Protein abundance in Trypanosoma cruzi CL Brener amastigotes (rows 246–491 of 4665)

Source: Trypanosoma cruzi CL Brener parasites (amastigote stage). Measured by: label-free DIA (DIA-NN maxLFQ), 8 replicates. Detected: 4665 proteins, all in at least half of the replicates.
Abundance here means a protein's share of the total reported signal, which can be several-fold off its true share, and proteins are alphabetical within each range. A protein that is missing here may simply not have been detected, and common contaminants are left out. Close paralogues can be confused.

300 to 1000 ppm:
- CYP51, Sterol 14-alpha demethylase [Q7Z1V1]
- GMPR, GMP reductase [Q4DFE7]
- RPL18, Large ribosomal subunit protein eL18 [Q4DZP2]
- Tc00.1047053436521.9, Mevalonate kinase [Q4CLD0]
- Tc00.1047053458759.10, Profilin [Q4CMM4]
- Tc00.1047053503453.40, 60S ribosomal protein L30, putative [Q4D8K3]
- Tc00.1047053503467.9, NADH-dependent fumarate reductase, putative [Q4CQU6]
- Tc00.1047053503613.20, Proteasome subunit alpha type [Q4CYK5]
- Tc00.1047053503625.10, Asparagine synthetase A, putative [Q4CRM4]
- Tc00.1047053503655.20, Dispersed gene family protein 1 (DGF-1), putative [Q4D8Y4]
- Tc00.1047053503715.10, Splicing factor TSR1, putative [Q4CZR2]
- Tc00.1047053503715.30, Small GTP-binding protein Rab1, putative [Q4CZR0]
- Tc00.1047053503769.40, Cytochrome c oxidase VII, putative [Q4CXC3]
- Tc00.1047053503801.20, 40S ribosomal protein S26 [Q4CYE4]
- Tc00.1047053503819.30, protein-synthesizing GTPase [Q4CPV7]
- Tc00.1047053503829.80, Uncharacterized protein [Q4D1S8]
- Tc00.1047053503849.60, fumarate reductase (NADH) [Q4D779]
- Tc00.1047053503849.80, fumarate reductase (NADH) [Q4D778]
- Tc00.1047053503861.10, Retrotransposon hot spot (RHS) protein, putative [Q4DSI2]
- Tc00.1047053503893.90, Stress-response A/B barrel domain-containing protein [Q4DL39]
- Tc00.1047053503899.119, Glutathione peroxidase [Q4DEJ5]
- Tc00.1047053503929.10, H(+)-transporting two-sector ATPase [Q4CZX4]
- Tc00.1047053503935.20, dihydrolipoyllysine-residue succinyltransferase [Q4CNP4]
- Tc00.1047053503939.80, proline--tRNA ligase [Q4DLK5]
- Tc00.1047053503999.50, Ubiquitin-conjugating enzyme-like, putative [Q4D439]
- Tc00.1047053504003.60, T-complex protein 1 subunit gamma [Q4D1L5]
- Tc00.1047053504019.3, Uncharacterized protein [Q4CT56]
- Tc00.1047053504069.80, ATP synthase F1 subunit gamma protein, putative [Q4DAV6]
- Tc00.1047053504119.10, Eukaryotic translation initiation factor 5, putative [Q4CSE1]
- Tc00.1047053504153.160, carboxypeptidase Taq [Q4E2R7]
- Tc00.1047053504431.100, Guanine deaminase [Q4D711]
- Tc00.1047053504433.10, ADP-ribosylation factor-like protein 3 [Q4D2I4]
- Tc00.1047053504741.20, Obg-like ATPase 1 [Q4DTU3]
- Tc00.1047053505163.80, dolichyl-diphosphooligosaccharide--protein glycotransferase [Q4D2C9]
- Tc00.1047053505183.20, Malic enzyme [Q4DJ69]
- Tc00.1047053505683.10, Methyltransferase [Q4CLW8]
- Tc00.1047053505763.19, Plasma membrane ATPase [Q4CQ52]
- Tc00.1047053505807.140, Protein YIPF [Q4DQH6]
- Tc00.1047053505843.20, 60S ribosomal protein L6, putative [Q4CVH3]
- Tc00.1047053505843.24, Succinate dehydrogenase, putative [Q4CVH2]
- Tc00.1047053506151.30, Small GTP-binding protein Rab11, putative [Q4CZT6]
- Tc00.1047053506171.60, Trans-sialidase, putative [Q4D5B9]
- Tc00.1047053506195.110, Malate dehydrogenase [Q4DXL5]
- Tc00.1047053506211.60, RNA-binding protein, putative [Q4DYL2]
- Tc00.1047053506211.70, RNA-binding protein, putative [Q4DYL1]
- Tc00.1047053506235.20, RESC1/2 CYTH-like domain-containing protein [Q4CSK3]
- Tc00.1047053506241.100, 60S ribosomal protein L32, putative [Q4DU35]
- Tc00.1047053506247.160, E3 UFM1-protein ligase 1-like N-terminal domain-containing protein [Q4E139]
- Tc00.1047053506247.210, ATP synthase delta (OSCP) subunit [Q4E134]
- Tc00.1047053506247.330, phosphoglycerate mutase (2,3-diphosphoglycerate-independent) [Q4E122]
- Tc00.1047053506261.10, Fatty acyl CoA synthetase 2, putative [Q4CMD9]
- Tc00.1047053506295.130, Prohibitin [Q4DEQ3]
- Tc00.1047053506297.150, 40S ribosomal protein S5, putative [Q4E0Q3]
- Tc00.1047053506297.240, Pretranslocation protein, alpha subunit, putative [Q4E0P5]
- Tc00.1047053506301.11, Heat shock protein, putative [Q4D0L7]
- Tc00.1047053506355.50, Chaperone DnaJ protein, putative [Q4DKC8]
- Tc00.1047053506357.40, Elongation factor TU, putative [Q4DY24]
- Tc00.1047053506413.30, 40S ribosomal protein S33, putative [Q4CXV6]
- Tc00.1047053506425.40, TOG domain-containing protein [Q4DM53]
- Tc00.1047053506445.110, Nucleobase transporter, putative [Q4DHG0]
- Tc00.1047053506529.360, Cytochrome C oxidase subunit IV, putative [Q4E5P5]
- Tc00.1047053506559.200, Thioredoxin, putative [Q4E5B1]
- Tc00.1047053506563.100, Nucleosome assembly protein [Q4DQP0]
- Tc00.1047053506577.54, 60S ribosomal protein L6 [Q4DR87]
- Tc00.1047053506583.30, Ubiquitin-like protein, putative [Q4CWR4]
- Tc00.1047053506625.100, Uncharacterized protein [Q4DUD1]
- Tc00.1047053506629.40, Uncharacterized protein [Q4DQE0]
- Tc00.1047053506649.80, RNA-binding protein, putative [Q4DE30]
- Tc00.1047053506679.140, 40S ribosomal protein S10, putative [Q4E088]
- Tc00.1047053506739.50, Heat shock protein HslVU, ATPase subunit HslU, putative [Q4DEP1]
- Tc00.1047053506753.230, Uncharacterized protein [Q4DLW7]
- Tc00.1047053506825.190, Uncharacterized protein [Q4DZE4]
- Tc00.1047053506831.40, 3-hydroxy-3-methylglutaryl coenzyme A reductase [Q4D4C9]
- Tc00.1047053506831.70, glutamate--tRNA ligase [Q4D4C4]
- Tc00.1047053506835.110, Uncharacterized protein [Q4DGP4]
- Tc00.1047053506839.70, NADH dehydrogenase, putative [Q4DCU2]
- Tc00.1047053506855.310, Uncharacterized protein [Q4E1R5]
- Tc00.1047053506859.20, Proteasome regulatory ATPase subunit 5, putative [Q4DVH1]
- Tc00.1047053506883.40, p21 antigen protein, putative [Q4D568]
- Tc00.1047053506885.340, Mitochondrial import receptor subunit [Q4E4G9]
- Tc00.1047053506885.400, peptidylprolyl isomerase [Q4E4G0]
- Tc00.1047053506885.410, Uncharacterized protein [Q4E4F9]
- Tc00.1047053506925.110, Uncharacterized protein [Q4E4N6]
- Tc00.1047053506933.60, Mitochondrial RNA binding protein, putative [Q4DCA9]
- Tc00.1047053506963.14, Ribosomal protein S27, putative [Q4DN73]
- Tc00.1047053506985.30, Proteasome subunit alpha type [Q4D144]
- Tc00.1047053506989.30, ABC transporter, putative [Q4DWA3]
- Tc00.1047053507059.60, Orotidine 5'-phosphate decarboxylase [Q4DBC5]
- Tc00.1047053507063.70, Trans-sialidase, putative [Q4E026]
- Tc00.1047053507081.130, HpcH/HpaI aldolase/citrate lyase domain-containing protein [Q4DGT6]
- Tc00.1047053507093.229, U-rich RNA-binding protein UBP-2 [Q4E1N4]
- Tc00.1047053507093.300, Kinesin [Q4E1M8]
- Tc00.1047053507099.30, Ran-binding protein 1, putative [Q4DSH6]
- Tc00.1047053507167.20, Retrotransposon hot spot (RHS) protein, putative [Q4DYW4]
- Tc00.1047053507251.10, Uncharacterized protein [Q4CQJ8]
- Tc00.1047053507305.20, non-specific serine/threonine protein kinase [Q4CQE6]
- Tc00.1047053507491.119, Uncharacterized protein [Q4DRI8]
- Tc00.1047053507501.10, Retrotransposon hot spot (RHS) protein, putative [Q4CX26]
- Tc00.1047053507529.50, Uncharacterized protein [Q4D234]
- Tc00.1047053507569.10, Flagellar attachment zone protein 1 conserved domain-containing protein [Q4CTC8]
- Tc00.1047053507585.10, Amino acid transporter, putative [Q4CPV4]
- Tc00.1047053507611.310, Eukaryotic translation initiation factor 3 subunit 8, putative [Q4E3G1]
- Tc00.1047053507615.19, Microtubule-associated protein Gb4, putative [Q4DN34]
- Tc00.1047053507681.150, 40S ribosomal protein S24 [Q4DW38]
- Tc00.1047053507769.30, Bromo domain-containing protein [Q4CNZ3]
- Tc00.1047053507801.179, Vesicle-associated membrane protein, putative [Q4DPK8]
- Tc00.1047053507811.60, Vesicle-associated membrane protein, putative [Q4DDN8]
- Tc00.1047053507867.100, Mid2 domain-containing protein [Q4DCD2]
- Tc00.1047053507951.160, Uncharacterized protein [Q4DUS2]
- Tc00.1047053507993.390, Pyruvate kinase [Q4E1U3]
- Tc00.1047053508045.70, Uncharacterized protein [Q4DIN9]
- Tc00.1047053508137.30, Ubiquitin-conjugating enzyme E2, putative [Q4CTN0]
- Tc00.1047053508153.130, Probable enoyl-CoA hydratase, mitochondrial [Q4E679]
- Tc00.1047053508153.270, Heat shock protein 20, putative [Q4E663]
- Tc00.1047053508153.400, non-specific serine/threonine protein kinase [Q4E650]
- Tc00.1047053508153.60, Aminopeptidase [Q4E686]
- Tc00.1047053508173.264, Peripherally associated [Q4DV61]
- Tc00.1047053508177.70, Uncharacterized protein [Q4DF41]
- Tc00.1047053508231.40, Glycosomal membrane protein [Q4DW67]
- Tc00.1047053508265.100, C2 domain-containing protein [Q4D770]
- Tc00.1047053508277.230, Nucleolar RNA binding protein, putative [Q4E0X3]
- Tc00.1047053508299.20, Mitochondrial carrier protein [Q4D9H2]
- Tc00.1047053508321.40, Tripartite attachment complex protein 102 [Q4CYH6]
- Tc00.1047053508355.330, ATP-dependent RNA helicase [Q4E396]
- Tc00.1047053508409.180, Histone H1 [Q4DWS8]
- Tc00.1047053508413.50, RNA-binding protein, putative [Q4D3A9]
- Tc00.1047053508441.10, NUP-1 protein, putative [Q4DB82]
- Tc00.1047053508461.270, Ras-related protein Rab-7b [Q4E4T4]
- Tc00.1047053508461.410, T-complex protein 1 subunit eta [Q4E4R8]
- Tc00.1047053508461.430, Proteasome subunit beta [Q4E4R6]
- Tc00.1047053508461.80, Prostaglandin F2alpha synthase [Q4E4V7]
- Tc00.1047053508503.20, Cytochrome c oxidase subunit V, putative [Q4D214]
- Tc00.1047053508577.140, Peptidyl-prolyl cis-trans isomerase [Q4DPB9]
- Tc00.1047053508647.200, Triosephosphate isomerase [Q4DV43]
- Tc00.1047053508665.14, ATP-dependent Clp protease subunit, heat shock protein 100 (HSP100), putative [Q4CNM5]
- Tc00.1047053508689.20, RRM domain-containing protein [Q4CUG4]
- Tc00.1047053508693.80, RuvB-like helicase [Q4DTV5]
- Tc00.1047053508739.60, Histone H4 [Q4CMF1]
- Tc00.1047053508741.170, Glycerate kinase [Q4E355]
- Tc00.1047053508899.54, Uncharacterized protein [Q4DMP7]
- Tc00.1047053508919.140, Eukaryotic translation initiation factor 3 subunit a [Q4DL69]
- Tc00.1047053508955.20, BAR domain-containing protein [Q4CM92]
- Tc00.1047053508961.70, Uncharacterized protein [Q4D0N8]
- Tc00.1047053508971.30, Lysine--tRNA ligase [Q4D7V3]
- Tc00.1047053508975.10, Acyl-CoA dehydrogenase, mitochondrial, putative [Q4CV98]
- Tc00.1047053509057.20, Importin subunit alpha [Q4CNH7]
- Tc00.1047053509067.70, glutamate-5-semialdehyde dehydrogenase [Q4D112]
- Tc00.1047053509105.70, Thiol-dependent reductase 1, putative [Q4DKI7]
- Tc00.1047053509129.10, Mitochondrial outer membrane protein porin [Q4CLT3]
- Tc00.1047053509149.60, 60S ribosomal protein L19, putative [Q4D167]
- Tc00.1047053509151.140, 60S ribosomal protein L23a, putative [Q4DI49]
- Tc00.1047053509161.30, OSM3-like kinesin, putative [Q4DBC0]
- Tc00.1047053509205.120, Tyrosine-protein phosphatase domain-containing protein [Q4D7E5]
- Tc00.1047053509213.40, Kinetoplast DNA-associated protein [Q4DGY4]
- Tc00.1047053509247.30, CCR4-NOT transcription complex subunit 1 [Q4D6H3]
- Tc00.1047053509267.40, CSN8/PSMD8/EIF3K domain-containing protein [Q4DDK1]
- Tc00.1047053509335.10, Retrotransposon hot spot (RHS) protein, putative [Q4CQB8]
- Tc00.1047053509351.4, Large ribosomal subunit protein eL38 [Q4CM76]
- Tc00.1047053509461.60, Mitochondrial RNA binding protein, putative [Q4DBM0]
- Tc00.1047053509497.20, Uncharacterized protein [Q4CMT5]
- Tc00.1047053509539.50, Small GTP-binding protein, putative [Q4D318]
- Tc00.1047053509561.30, Citrate transporter, putative [Q4DDW2]
- Tc00.1047053509567.40, Nuclear transport factor 2 [Q4CZU2]
- Tc00.1047053509569.100, Nucleoside phosphorylase, putative [Q4DKS7]
- Tc00.1047053509627.30, Proteasome regulatory non-ATPase subunit 11, putative [Q4CYA0]
- Tc00.1047053509669.160, Nodulin-like domain-containing protein [Q4DP08]
- Tc00.1047053509683.10, Uncharacterized protein [Q4DLU4]
- Tc00.1047053509695.210, Carboxypeptidase [Q4DTP7]
- Tc00.1047053509717.20, Acetyltransferase component of pyruvate dehydrogenase complex [Q4DMG9]
- Tc00.1047053509717.90, Short chain 3-hydroxyacyl-coa dehydrogenase, putative [Q4DMG1]
- Tc00.1047053509733.100, Translation elongation factor 1-beta, putative [Q4DWC3]
- Tc00.1047053509761.10, FACT complex subunit [Q4CP43]
- Tc00.1047053509769.30, Metal ion binding protein [Q4DKV3]
- Tc00.1047053509777.130, Endonuclease/exonuclease/phosphatase domain-containing protein [Q4DIM2]
- Tc00.1047053509801.30, Citrate synthase [Q4CVJ5]
- Tc00.1047053509831.36, Mitochondrial RNA binding protein 1, putative [Q4D0R4]
- Tc00.1047053509837.10, Uncharacterized protein [Q4CVB2]
- Tc00.1047053509895.20, Uncharacterized protein [Q4DCY2]
- Tc00.1047053509917.19, Retrotransposon hot spot (RHS) protein, putative [Q4CRM5]
- Tc00.1047053509935.20, CSD domain-containing protein [Q4CN63]
- Tc00.1047053509961.30, tRNA ligase phosphodiesterase domain-containing protein [Q4D7I8]
- Tc00.1047053509979.90, 60S ribosomal protein L35, putative [Q4E2E0]
- Tc00.1047053509999.90, Carnitine/choline acetyltransferase, putative [Q4DKK5]
- Tc00.1047053510089.110, Mitochondrial RNA binding complex 1 subunit [Q4DQZ8]
- Tc00.1047053510101.90, Uncharacterized protein [Q4E3P8]
- Tc00.1047053510121.160, DNA topoisomerase [Q4DQ13]
- Tc00.1047053510145.20, Cofilin/actin depolymerizing factor, putative [Q4CVE9]
- Tc00.1047053510187.60, Glyceraldehyde-3-phosphate dehydrogenase [Q4E4E5]
- Tc00.1047053510241.60, Nascent polypeptide associated complex subunit, putative [Q4DD49]
- Tc00.1047053510319.9, Nucleoporin [Q4CKN0]
- Tc00.1047053510329.60, Rab GDP dissociation inhibitor [Q4E3K7]
- Tc00.1047053510359.330, MSP domain-containing protein [Q4E571]
- Tc00.1047053510629.460, Mid2 domain-containing protein [Q4E3W3]
- Tc00.1047053510663.19, 60S ribosomal subunit protein L31, putative [Q4D0Y0]
- Tc00.1047053510663.70, 6-phosphogluconate dehydrogenase, decarboxylating [Q4D0X5]
- Tc00.1047053510685.10, Calreticulin [Q4CPZ0]
- Tc00.1047053510687.120, H/ACA ribonucleoprotein complex subunit [Q4D9X5]
- Tc00.1047053510729.220, C3H1-type domain-containing protein [Q4DWW5]
- Tc00.1047053510733.50, Uncharacterized protein [Q4D442]
- Tc00.1047053510755.80, Trans-sialidase [Q4D7Y5]
- Tc00.1047053510821.60, Ribonucleoprotein p18, mitochondrial, putative [Q4CZG5]
- Tc00.1047053510823.40, Uncharacterized protein [Q4D994]
- Tc00.1047053510825.30, Phospholipase B-like [Q4CNU0]
- Tc00.1047053510837.20, Glutamamyl carboxypeptidase, putative [Q4CR09]
- Tc00.1047053510859.17, Nucleolar RNA-binding protein, putative [Q4D244]
- Tc00.1047053510877.60, RuvB-like helicase [Q4DPV3]
- Tc00.1047053510889.140, Alanine aminotransferase, putative [Q4E2N6]
- Tc00.1047053511015.20, Ribosomal protein S29, putative [Q4CMS5]
- Tc00.1047053511033.29, Uncharacterized protein [Q4CS68]
- Tc00.1047053511039.10, Kinetoplast DNA-associated protein, putative [Q4CXF1]
- Tc00.1047053511047.50, 26S proteasome regulatory subunit 4 homolog [Q4D0B9]
- Tc00.1047053511049.40, leucine--tRNA ligase [Q4CTR0]
- Tc00.1047053511071.140, 2-amino-3-ketobutyrate coenzyme A ligase, mitochondrial [Q4DI02]
- Tc00.1047053511127.20, EF-hand domain-containing protein [Q4E418]
- Tc00.1047053511153.64, Histone H2B [Q4DHB9]
- Tc00.1047053511209.10, Vacuolar proton pump subunit B [Q4CXR7]
- Tc00.1047053511217.200, Tyrosyl or methionyl-tRNA synthetase, putative [Q4DVC0]
- Tc00.1047053511229.110, glycine--tRNA ligase [Q4D449]
- Tc00.1047053511231.80, Nascent polypeptide-associated complex subunit beta [Q4CYN3]
- Tc00.1047053511237.10, Thimet oligopeptidase, putative [Q4D7D2]
- Tc00.1047053511253.31, Kinesin-like protein, putative [Q4CWN9]
- Tc00.1047053511261.160, Pyruvate dehydrogenase E1 component alpha subunit, putative [Q4DL16]
- Tc00.1047053511263.9, Heat shock protein, putative [Q4D673]
- Tc00.1047053511277.250, Uncharacterized protein [Q4E5G9]
- Tc00.1047053511281.40, Diphosphomevalonate decarboxylase [Q4D9Z9]
- Tc00.1047053511287.150, Fibrillarin, putative [Q4DIZ5]
- Tc00.1047053511287.160, Uncharacterized protein [Q4DIZ4]
- Tc00.1047053511289.30, Aminopeptidase, putative [Q4DD17]
- Tc00.1047053511367.60, LA RNA binding protein, putative [Q4DYI6]
- Tc00.1047053511383.50, Prohibitin [Q4D8I7]
- Tc00.1047053511391.160, Cytochrome c1, heme protein, mitochondrial, putative [Q4DU59]
- Tc00.1047053511391.180, Golgi/lysosome glycoprotein, putative [Q4DU57]
- Tc00.1047053511409.10, LsmAD domain-containing protein [Q4D2A8]
- Tc00.1047053511483.40, Prefoldin subunit 2, putative [Q4D554]
- Tc00.1047053511517.37, Reticulon-like protein [Q4DMU8]
- Tc00.1047053511519.18, Translation machinery associated TMA7 [Q4CLR3]
- Tc00.1047053511575.60, Isocitrate dehydrogenase [NADP] [Q4DG65]
- Tc00.1047053511599.40, Dispersed gene family protein 1 (DGF-1), putative [Q4DKJ7]
- Tc00.1047053511671.60, Surface antigen 2 (CA-2), putative [Q4DGM0]
- Tc00.1047053511725.250, T-complex protein 1 subunit epsilon [Q4DWG6]
- Tc00.1047053511803.40, CS domain-containing protein [Q4D015]
- Tc00.1047053511807.190, Uncharacterized protein [Q4E1C6]
- Tc00.1047053511821.179, Flagellar attachment zone protein 1 conserved domain-containing protein [Q4DQS9]
- Tc00.1047053511825.80, I/6 autoantigen, putative [Q4DQ44]
- Tc00.1047053511867.50, Proteasome alpha 7 subunit, putative [Q4DKR1]
- Tc00.1047053511903.120, Transketolase [Q4DU82]